## Polar metabolites in postmortem human male cerebellum from typically developed donors (HILIC negative mode)

Postmortem cerebellum from typically developed male donors, used as controls in a study of fragile X syndrome, was extracted with 80% methanol and analysed by hydrophilic interaction LC-MS in negative ion mode. Fragile X syndrome results from silencing of FMR1 and loss of FMRP. The study focused on glutamine conversion to glutamate and its entry into the TCA cycle.

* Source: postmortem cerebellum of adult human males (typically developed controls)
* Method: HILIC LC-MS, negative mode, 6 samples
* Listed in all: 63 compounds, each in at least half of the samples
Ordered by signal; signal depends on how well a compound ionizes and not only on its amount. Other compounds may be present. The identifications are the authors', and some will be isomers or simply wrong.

rank	metabolite	detected in
1	N-Acetylaspartic acid	6/6
2	Lactic acid	6/6
3	Glutamic acid	6/6
4	Ascorbic acid	6/6
5	Malic acid	6/6
6	Pyroglutamic acid	6/6
7	Pipecolic acid	6/6
8	Galactose	6/6
9	Ribitol	6/6
10	Aspartic acid	6/6
11	Succinic acid or Methylmalonic acid	6/6
12	N-Acetylglutamic acid	6/6
13	Galactitol or Mannitol	6/6
14	N-Acetylmethionine	6/6
15	Gluconic acid	6/6
16	GABA	6/6
17	Uridine	6/6
18	Citramalic acid	6/6
19	Glycerol 2-phosphate	6/6
20	Glycerol 3-phosphate	6/6
21	Uric acid	6/6
22	Uracil	6/6
23	AMP	6/6
24	Glycerol	6/6
25	Imidazoleacetic acid	6/6
26	Fumaric acid	6/6
27	Vanylglycol	6/6
28	Xylitol	6/6
29	Mannose 6-phosphate or Fructose 6-phosphate or Glucose 1-phosphate	6/6
30	4-Aminobenzoic acid	6/6
31	Glutaric acid	6/6
32	Ethylmalonic acid	6/6
33	3-Hydroxybenzaldehyde	6/6
34	3-Hydroxy-3-methylglutaric acid	6/6
35	N-Acetylserine or O-Acetylserine	6/6
36	Guanosine	6/6
37	GMP	6/6
38	ADP	6/6
39	Hydroxyphenyllactic acid or Homovanillic acid	6/6
40	Butyric acid	5/6
41	UDP-N-acetylglucosamine	6/6
42	UDP-galactose or UDP-glucose	6/6
43	Glucosamine 6-phosphate	6/6
44	3-(2-Hydroxyphenyl)propanoic acid	6/6
45	Glyceric acid	6/6
46	CDP-ethanolamine	6/6
47	ADP-ribose	6/6
48	Sorbitol	6/6
49	3-Methylglutaconic acid	3/6
50	NADH	6/6
51	Ribose 5-phosphate	5/6
52	GDP	6/6
53	Sedoheptulose	5/6
54	UMP	4/6
55	3-Methoxytyrosine	4/6
56	ATP	6/6
57	GDP-mannose	6/6
58	Malonic acid	6/6
59	4-Pyridoxic acid	5/6
60	IMP	3/6
61	Xylose	3/6
62	UDP-glucuronic acid	5/6
63	GTP	5/6

N-acetylaspartate, a metabolite made mainly in neurons, leads the list, followed by lactate, which accumulates from anaerobic glycolysis after death. Glutamate, aspartate and malate are prominent, and GABA, succinate (not separated from methylmalonate) and fumarate are also detected. Sugars are assigned to specific isomers that this method cannot reliably tell apart, so a name like galactose should be read as a hexose in general.